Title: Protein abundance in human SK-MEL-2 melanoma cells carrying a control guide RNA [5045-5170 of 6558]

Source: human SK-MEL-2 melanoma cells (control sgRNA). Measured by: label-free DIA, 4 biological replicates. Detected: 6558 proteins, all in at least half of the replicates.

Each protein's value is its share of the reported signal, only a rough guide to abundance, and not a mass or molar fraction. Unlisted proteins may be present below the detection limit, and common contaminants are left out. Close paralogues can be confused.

{"rank": 5045, "gene": "FAM111A", "accession": "Q96PZ2", "name": "Serine protease FAM111A", "amount (ppm)": 11, "found_in": "4/4"}
{"rank": 5046, "gene": "DXO", "accession": "O77932", "name": "Decapping and exoribonuclease protein", "amount (ppm)": 11, "found_in": "4/4"}
{"rank": 5047, "gene": "MSL1", "accession": "Q68DK7", "name": "Male-specific lethal 1 homolog", "amount (ppm)": 11, "found_in": "4/4"}
{"rank": 5048, "gene": "CNOT4", "accession": "O95628", "name": "CCR4-NOT transcription complex subunit 4", "amount (ppm)": 11, "found_in": "4/4"}
{"rank": 5049, "gene": "BNIP2", "accession": "Q12982", "name": "BCL2/adenovirus E1B 19 kDa protein-interacting protein 2", "amount (ppm)": 11, "found_in": "4/4"}
{"rank": 5050, "gene": "SLFN5", "accession": "Q08AF3", "name": "Schlafen family member 5", "amount (ppm)": 11, "found_in": "4/4"}
{"rank": 5051, "gene": "MCOLN1", "accession": "Q9GZU1", "name": "Mucolipin-1", "amount (ppm)": 11, "found_in": "4/4"}
{"rank": 5052, "gene": "SLAMF7", "accession": "Q9NQ25", "name": "SLAM family member 7", "amount (ppm)": 11, "found_in": "4/4"}
{"rank": 5053, "gene": "ALG3", "accession": "Q92685", "name": "Dol-P-Man:Man(5)GlcNAc(2)-PP-Dol alpha-1,3-mannosyltransferase", "amount (ppm)": 11, "found_in": "4/4"}
{"rank": 5054, "gene": "CBX4", "accession": "O00257", "name": "E3 SUMO-protein ligase CBX4", "amount (ppm)": 11, "found_in": "4/4"}
{"rank": 5055, "gene": "TYW1", "accession": "Q9NV66", "name": "S-adenosyl-L-methionine-dependent tRNA 4-demethylwyosine synthase TYW1", "amount (ppm)": 11, "found_in": "4/4"}
{"rank": 5056, "gene": "FUCA1", "accession": "P04066", "name": "Tissue alpha-L-fucosidase", "amount (ppm)": 11, "found_in": "4/4"}
{"rank": 5057, "gene": "SMAD1", "accession": "Q15797", "name": "Mothers against decapentaplegic homolog 1", "amount (ppm)": 11, "found_in": "4/4"}
{"rank": 5058, "gene": "ABHD17B", "accession": "Q5VST6", "name": "Alpha/beta hydrolase domain-containing protein 17B", "amount (ppm)": 11, "found_in": "4/4"}
{"rank": 5059, "gene": "VAMP8", "accession": "Q9BV40", "name": "Vesicle-associated membrane protein 8", "amount (ppm)": 11, "found_in": "4/4"}
{"rank": 5060, "gene": "PMF1", "accession": "Q6P1K2", "name": "Polyamine-modulated factor 1", "amount (ppm)": 11, "found_in": "4/4"}
{"rank": 5061, "gene": "C2CD2L", "accession": "O14523", "name": "Phospholipid transfer protein C2CD2L", "amount (ppm)": 11, "found_in": "4/4"}
{"rank": 5062, "gene": "CCDC88A", "accession": "Q3V6T2", "name": "Girdin", "amount (ppm)": 11, "found_in": "4/4"}
{"rank": 5063, "gene": "PRR11", "accession": "Q96HE9", "name": "Proline-rich protein 11", "amount (ppm)": 11, "found_in": "4/4"}
{"rank": 5064, "gene": "PSD3", "accession": "Q9NYI0", "name": "PH and SEC7 domain-containing protein 3", "amount (ppm)": 11, "found_in": "4/4"}
{"rank": 5065, "gene": "CBS", "accession": "P35520", "name": "Cystathionine beta-synthase", "amount (ppm)": 11, "found_in": "4/4"}
{"rank": 5066, "gene": "ST6GAL1", "accession": "P15907", "name": "Beta-galactoside alpha-2,6-sialyltransferase 1", "amount (ppm)": 11, "found_in": "4/4"}
{"rank": 5067, "gene": "PRPF38B", "accession": "Q5VTL8", "name": "Pre-mRNA-splicing factor 38B", "amount (ppm)": 11, "found_in": "4/4"}
{"rank": 5068, "gene": "DSTYK", "accession": "Q6XUX3", "name": "Dual serine/threonine and tyrosine protein kinase", "amount (ppm)": 11, "found_in": "4/4"}
{"rank": 5069, "gene": "PHLDB2", "accession": "Q86SQ0", "name": "Pleckstrin homology-like domain family B member 2", "amount (ppm)": 11, "found_in": "4/4"}
{"rank": 5070, "gene": "SMG5", "accession": "Q9UPR3", "name": "Nonsense-mediated mRNA decay factor SMG5", "amount (ppm)": 11, "found_in": "4/4"}
{"rank": 5071, "gene": "PAFAH2", "accession": "Q99487", "name": "Platelet-activating factor acetylhydrolase 2, cytoplasmic", "amount (ppm)": 11, "found_in": "4/4"}
{"rank": 5072, "gene": "TRIM41", "accession": "Q8WV44", "name": "E3 ubiquitin-protein ligase TRIM41", "amount (ppm)": 11, "found_in": "4/4"}
{"rank": 5073, "gene": "TTC5", "accession": "Q8N0Z6", "name": "Tetratricopeptide repeat protein 5", "amount (ppm)": 11, "found_in": "4/4"}
{"rank": 5074, "gene": "ALG13", "accession": "Q9NP73", "name": "UDP-N-acetylglucosamine transferase subunit ALG13", "amount (ppm)": 11, "found_in": "4/4"}
{"rank": 5075, "gene": "PARVB", "accession": "Q9HBI1", "name": "Beta-parvin", "amount (ppm)": 11, "found_in": "4/4"}
{"rank": 5076, "gene": "ABHD16A", "accession": "O95870", "name": "Phosphatidylserine lipase ABHD16A", "amount (ppm)": 11, "found_in": "4/4"}
{"rank": 5077, "gene": "GNPTAB", "accession": "Q3T906", "name": "N-acetylglucosamine-1-phosphotransferase subunits alpha/beta", "amount (ppm)": 11, "found_in": "4/4"}
{"rank": 5078, "gene": "ARHGEF18", "accession": "Q6ZSZ5", "name": "Rho guanine nucleotide exchange factor 18", "amount (ppm)": 11, "found_in": "4/4"}
{"rank": 5079, "gene": "CD109", "accession": "Q6YHK3", "name": "CD109 antigen", "amount (ppm)": 11, "found_in": "4/4"}
{"rank": 5080, "gene": "KNL1", "accession": "Q8NG31", "name": "Outer kinetochore KNL1 complex subunit KNL1", "amount (ppm)": 11, "found_in": "4/4"}
{"rank": 5081, "gene": "KIF15", "accession": "Q9NS87", "name": "Kinesin-like protein KIF15", "amount (ppm)": 11, "found_in": "4/4"}
{"rank": 5082, "gene": "SMIM13", "accession": "P0DJ93", "name": "Small integral membrane protein 13", "amount (ppm)": 11, "found_in": "4/4"}
{"rank": 5083, "gene": "PTCD1", "accession": "O75127", "name": "Pentatricopeptide repeat-containing protein 1, mitochondrial", "amount (ppm)": 11, "found_in": "4/4"}
{"rank": 5084, "gene": "CDK17", "accession": "Q00537", "name": "Cyclin-dependent kinase 17", "amount (ppm)": 11, "found_in": "4/4"}
{"rank": 5085, "gene": "NAA40", "accession": "Q86UY6", "name": "N-alpha-acetyltransferase 40", "amount (ppm)": 11, "found_in": "4/4"}
{"rank": 5086, "gene": "ZNF579", "accession": "Q8NAF0", "name": "Zinc finger protein 579", "amount (ppm)": 11, "found_in": "4/4"}
{"rank": 5087, "gene": "PIGH", "accession": "Q14442", "name": "Phosphatidylinositol N-acetylglucosaminyltransferase subunit H", "amount (ppm)": 11, "found_in": "4/4"}
{"rank": 5088, "gene": "BCL9L", "accession": "Q86UU0", "name": "B-cell CLL/lymphoma 9-like protein", "amount (ppm)": 11, "found_in": "4/4"}
{"rank": 5089, "gene": "TAF8", "accession": "Q7Z7C8", "name": "Transcription initiation factor TFIID subunit 8", "amount (ppm)": 11, "found_in": "4/4"}
{"rank": 5090, "gene": "DCAF11", "accession": "Q8TEB1", "name": "DDB1- and CUL4-associated factor 11", "amount (ppm)": 11, "found_in": "4/4"}
{"rank": 5091, "gene": "ERCC1", "accession": "P07992", "name": "DNA excision repair protein ERCC-1", "amount (ppm)": 11, "found_in": "4/4"}
{"rank": 5092, "gene": "IGSF3", "accession": "O75054", "name": "Immunoglobulin superfamily member 3", "amount (ppm)": 11, "found_in": "4/4"}
{"rank": 5093, "gene": "PTRH1", "accession": "Q86Y79", "name": "Peptidyl-tRNA hydrolase", "amount (ppm)": 11, "found_in": "4/4"}
{"rank": 5094, "gene": "ZYG11B", "accession": "Q9C0D3", "name": "Protein zyg-11 homolog B", "amount (ppm)": 11, "found_in": "4/4"}
{"rank": 5095, "gene": "TASOR", "accession": "Q9UK61", "name": "Protein TASOR", "amount (ppm)": 11, "found_in": "4/4"}
{"rank": 5096, "gene": "DSP", "accession": "P15924", "name": "Desmoplakin", "amount (ppm)": 11, "found_in": "4/4"}
{"rank": 5097, "gene": "IRF3", "accession": "Q14653", "name": "Interferon regulatory factor 3", "amount (ppm)": 11, "found_in": "4/4"}
{"rank": 5098, "gene": "NCOR1", "accession": "O75376", "name": "Nuclear receptor corepressor 1", "amount (ppm)": 11, "found_in": "4/4"}
{"rank": 5099, "gene": "WWP2", "accession": "O00308", "name": "NEDD4-like E3 ubiquitin-protein ligase WWP2", "amount (ppm)": 11, "found_in": "4/4"}
{"rank": 5100, "gene": "GPR107", "accession": "Q5VW38", "name": "Protein GPR107", "amount (ppm)": 11, "found_in": "4/4"}
{"rank": 5101, "gene": "RMC1", "accession": "Q96DM3", "name": "Regulator of MON1-CCZ1 complex", "amount (ppm)": 11, "found_in": "4/4"}
{"rank": 5102, "gene": "RABGAP1L", "accession": "B7ZAP0", "name": "Rab GTPase-activating protein 1-like, isoform 10", "amount (ppm)": 11, "found_in": "4/4"}
{"rank": 5103, "gene": "DNAJB4", "accession": "Q9UDY4", "name": "DnaJ homolog subfamily B member 4", "amount (ppm)": 11, "found_in": "4/4"}
{"rank": 5104, "gene": "ABCC1", "accession": "P33527", "name": "Multidrug resistance-associated protein 1", "amount (ppm)": 11, "found_in": "4/4"}
{"rank": 5105, "gene": "GET1", "accession": "O00258", "name": "Guided entry of tail-anchored proteins factor 1", "amount (ppm)": 11, "found_in": "4/4"}
{"rank": 5106, "gene": "CCN1", "accession": "O00622", "name": "CCN family member 1", "amount (ppm)": 11, "found_in": "4/4"}
{"rank": 5107, "gene": "CCNC", "accession": "P24863", "name": "Cyclin-C", "amount (ppm)": 11, "found_in": "4/4"}
{"rank": 5108, "gene": "FBXO11", "accession": "Q86XK2", "name": "F-box only protein 11", "amount (ppm)": 11, "found_in": "4/4"}
{"rank": 5109, "gene": "C18orf21", "accession": "Q32NC0", "name": "UPF0711 protein C18orf21", "amount (ppm)": 11, "found_in": "4/4"}
{"rank": 5110, "gene": "ITCH", "accession": "Q96J02", "name": "E3 ubiquitin-protein ligase Itchy homolog", "amount (ppm)": 11, "found_in": "4/4"}
{"rank": 5111, "gene": "YJU2", "accession": "Q9BW85", "name": "Splicing factor YJU2", "amount (ppm)": 11, "found_in": "4/4"}
{"rank": 5112, "gene": "GAB2", "accession": "Q9UQC2", "name": "GRB2-associated-binding protein 2", "amount (ppm)": 11, "found_in": "4/4"}
{"rank": 5113, "gene": "CCDC90B", "accession": "Q9GZT6", "name": "Coiled-coil domain-containing protein 90B, mitochondrial", "amount (ppm)": 11, "found_in": "4/4"}
{"rank": 5114, "gene": "EEIG2", "accession": "Q5T8I3", "name": "EEIG family member 2", "amount (ppm)": 11, "found_in": "4/4"}
{"rank": 5115, "gene": "PSMC3IP", "accession": "Q9P2W1", "name": "Homologous-pairing protein 2 homolog", "amount (ppm)": 11, "found_in": "4/4"}
{"rank": 5116, "gene": "C6orf47", "accession": "O95873", "name": "Uncharacterized protein C6orf47", "amount (ppm)": 11, "found_in": "4/4"}
{"rank": 5117, "gene": "PCCB", "accession": "P05166", "name": "Propionyl-CoA carboxylase beta chain, mitochondrial", "amount (ppm)": 11, "found_in": "4/4"}
{"rank": 5118, "gene": "VPS37C", "accession": "A5D8V6", "name": "Vacuolar protein sorting-associated protein 37C", "amount (ppm)": 11, "found_in": "4/4"}
{"rank": 5119, "gene": "AVEN", "accession": "Q9NQS1", "name": "Cell death regulator Aven", "amount (ppm)": 11, "found_in": "4/4"}
{"rank": 5120, "gene": "YIPF1", "accession": "Q9Y548", "name": "Protein YIPF1", "amount (ppm)": 11, "found_in": "4/4"}
{"rank": 5121, "gene": "DDR2", "accession": "Q16832", "name": "Discoidin domain-containing receptor 2", "amount (ppm)": 11, "found_in": "4/4"}
{"rank": 5122, "gene": "COQ8B", "accession": "Q96D53", "name": "Atypical kinase COQ8B, mitochondrial", "amount (ppm)": 11, "found_in": "4/4"}
{"rank": 5123, "gene": "TMEM237", "accession": "Q96Q45", "name": "Transmembrane protein 237", "amount (ppm)": 11, "found_in": "4/4"}
{"rank": 5124, "gene": "BLOC1S3", "accession": "Q6QNY0", "name": "Biogenesis of lysosome-related organelles complex 1 subunit 3", "amount (ppm)": 11, "found_in": "4/4"}
{"rank": 5125, "gene": "KLC4", "accession": "Q9NSK0", "name": "Kinesin light chain 4", "amount (ppm)": 11, "found_in": "4/4"}
{"rank": 5126, "gene": "NOS1AP", "accession": "O75052", "name": "Carboxyl-terminal PDZ ligand of neuronal nitric oxide synthase protein", "amount (ppm)": 11, "found_in": "4/4"}
{"rank": 5127, "gene": "CDC26", "accession": "Q8NHZ8", "name": "Anaphase-promoting complex subunit CDC26", "amount (ppm)": 11, "found_in": "4/4"}
{"rank": 5128, "gene": "CDYL", "accession": "Q9Y232", "name": "Chromodomain Y-like protein", "amount (ppm)": 11, "found_in": "4/4"}
{"rank": 5129, "gene": "PHLPP1", "accession": "O60346", "name": "PH domain leucine-rich repeat-containing protein phosphatase 1", "amount (ppm)": 11, "found_in": "4/4"}
{"rank": 5130, "gene": "APBB1", "accession": "O00213", "name": "Amyloid beta precursor protein binding family B member 1", "amount (ppm)": 11, "found_in": "4/4"}
{"rank": 5131, "gene": "IFT122", "accession": "Q9HBG6", "name": "Intraflagellar transport protein 122 homolog", "amount (ppm)": 11, "found_in": "4/4"}
{"rank": 5132, "gene": "OS9", "accession": "Q13438", "name": "Protein OS-9", "amount (ppm)": 11, "found_in": "4/4"}
{"rank": 5133, "gene": "ARID2", "accession": "Q68CP9", "name": "AT-rich interactive domain-containing protein 2", "amount (ppm)": 11, "found_in": "4/4"}
{"rank": 5134, "gene": "PCBP4", "accession": "P57723", "name": "Poly(rC)-binding protein 4", "amount (ppm)": 11, "found_in": "4/4"}
{"rank": 5135, "gene": "TMUB2", "accession": "Q71RG4", "name": "Transmembrane and ubiquitin-like domain-containing protein 2", "amount (ppm)": 11, "found_in": "4/4"}
{"rank": 5136, "gene": "LAMC1", "accession": "P11047", "name": "Laminin subunit gamma-1", "amount (ppm)": 11, "found_in": "4/4"}
{"rank": 5137, "gene": "FAM76B", "accession": "Q5HYJ3", "name": "Protein FAM76B", "amount (ppm)": 11, "found_in": "4/4"}
{"rank": 5138, "gene": "BLTP3A", "accession": "Q6BDS2", "name": "Bridge-like lipid transfer protein family member 3A", "amount (ppm)": 11, "found_in": "4/4"}
{"rank": 5139, "gene": "NEIL2", "accession": "Q969S2", "name": "Endonuclease 8-like 2", "amount (ppm)": 11, "found_in": "4/4"}
{"rank": 5140, "gene": "EXOC6B", "accession": "Q9Y2D4", "name": "Exocyst complex component 6B", "amount (ppm)": 11, "found_in": "4/4"}
{"rank": 5141, "gene": "RIOK2", "accession": "Q9BVS4", "name": "Serine/threonine-protein kinase RIO2", "amount (ppm)": 11, "found_in": "4/4"}
{"rank": 5142, "gene": "VPS8", "accession": "Q8N3P4", "name": "Vacuolar protein sorting-associated protein 8 homolog", "amount (ppm)": 11, "found_in": "4/4"}
{"rank": 5143, "gene": "NAP1L5", "accession": "Q96NT1", "name": "Nucleosome assembly protein 1-like 5", "amount (ppm)": 11, "found_in": "4/4"}
{"rank": 5144, "gene": "DNMBP", "accession": "Q6XZF7", "name": "Dynamin-binding protein", "amount (ppm)": 11, "found_in": "4/4"}
{"rank": 5145, "gene": "NSD3", "accession": "Q9BZ95", "name": "Histone-lysine N-methyltransferase NSD3", "amount (ppm)": 11, "found_in": "4/4"}
{"rank": 5146, "gene": "DGLUCY", "accession": "Q7Z3D6", "name": "D-glutamate cyclase, mitochondrial", "amount (ppm)": 11, "found_in": "4/4"}
{"rank": 5147, "gene": "PLXNA1", "accession": "Q9UIW2", "name": "Plexin-A1", "amount (ppm)": 11, "found_in": "4/4"}
{"rank": 5148, "gene": "FARP2", "accession": "O94887", "name": "FERM, ARHGEF and pleckstrin domain-containing protein 2", "amount (ppm)": 11, "found_in": "4/4"}
{"rank": 5149, "gene": "BCAR3", "accession": "O75815", "name": "Breast cancer anti-estrogen resistance protein 3", "amount (ppm)": 11, "found_in": "4/4"}
{"rank": 5150, "gene": "PPM1H", "accession": "Q9ULR3", "name": "Protein phosphatase 1H", "amount (ppm)": 10, "found_in": "4/4"}
{"rank": 5151, "gene": "PPP1R37", "accession": "O75864", "name": "Protein phosphatase 1 regulatory subunit 37", "amount (ppm)": 10, "found_in": "4/4"}
{"rank": 5152, "gene": "SREK1", "accession": "Q8WXA9", "name": "Splicing regulatory glutamine/lysine-rich protein 1", "amount (ppm)": 10, "found_in": "4/4"}
{"rank": 5153, "gene": "POMP", "accession": "Q9Y244", "name": "Proteasome maturation protein", "amount (ppm)": 10, "found_in": "4/4"}
{"rank": 5154, "gene": "SULT1C2", "accession": "O00338", "name": "Sulfotransferase 1C2", "amount (ppm)": 10, "found_in": "3/4"}
{"rank": 5155, "gene": "SLC25A40", "accession": "Q8TBP6", "name": "Mitochondrial glutathione transporter SLC25A40", "amount (ppm)": 10, "found_in": "4/4"}
{"rank": 5156, "gene": "RTL8C/RTL8A", "accession": "A6ZKI3", "name": "Retrotransposon Gag-like protein 8C", "amount (ppm)": 10, "found_in": "4/4"}
{"rank": 5157, "gene": "SAMD1", "accession": "Q6SPF0", "name": "Sterile alpha motif domain-containing protein 1", "amount (ppm)": 10, "found_in": "4/4"}
{"rank": 5158, "gene": "UXS1", "accession": "Q8NBZ7", "name": "UDP-glucuronic acid decarboxylase 1", "amount (ppm)": 10, "found_in": "4/4"}
{"rank": 5159, "gene": "NR2C1", "accession": "P13056", "name": "Nuclear receptor subfamily 2 group C member 1", "amount (ppm)": 10, "found_in": "4/4"}
{"rank": 5160, "gene": "PRMT6", "accession": "Q96LA8", "name": "Protein arginine N-methyltransferase 6", "amount (ppm)": 10, "found_in": "4/4"}
{"rank": 5161, "gene": "DPH6", "accession": "Q7L8W6", "name": "Diphthine--ammonia ligase", "amount (ppm)": 10, "found_in": "4/4"}
{"rank": 5162, "gene": "LEKR1", "accession": "Q6ZMV7", "name": "Protein LEKR1", "amount (ppm)": 10, "found_in": "4/4"}
{"rank": 5163, "gene": "CUL7", "accession": "Q14999", "name": "Cullin-7", "amount (ppm)": 10, "found_in": "4/4"}
{"rank": 5164, "gene": "SRSF11", "accession": "Q05519", "name": "Serine/arginine-rich splicing factor 11", "amount (ppm)": 10, "found_in": "4/4"}
{"rank": 5165, "gene": "SETDB1", "accession": "Q15047", "name": "Histone-lysine N-methyltransferase SETDB1", "amount (ppm)": 10, "found_in": "4/4"}
{"rank": 5166, "gene": "ARNT", "accession": "P27540", "name": "Aryl hydrocarbon receptor nuclear translocator", "amount (ppm)": 10, "found_in": "4/4"}
{"rank": 5167, "gene": "EHMT1", "accession": "Q9H9B1", "name": "Histone-lysine N-methyltransferase EHMT1", "amount (ppm)": 10, "found_in": "4/4"}
{"rank": 5168, "gene": "TTYH2", "accession": "Q9BSA4", "name": "Protein tweety homolog 2", "amount (ppm)": 10, "found_in": "4/4"}
{"rank": 5169, "gene": "MTTP", "accession": "P55157", "name": "Microsomal triglyceride transfer protein large subunit", "amount (ppm)": 10, "found_in": "4/4"}
{"rank": 5170, "gene": "MT-CYB", "accession": "P00156", "name": "Cytochrome b", "amount (ppm)": 10, "found_in": "4/4"}